# Cbx3 – Uncharacterized protein, Canis lupus

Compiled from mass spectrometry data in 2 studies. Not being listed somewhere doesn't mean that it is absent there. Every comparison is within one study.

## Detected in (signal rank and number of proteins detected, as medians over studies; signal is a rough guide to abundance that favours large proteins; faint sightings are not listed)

endothelial colony-forming cells: no. 1100 of 7200 (1 study)
SI-6 cells (Canis lupus familiaris with Influenza A virus): no. 880 of 1300 (1 study)
MDCK cells (Canis lupus familiaris with Influenza A virus): no. 900 of 1300 (1 study)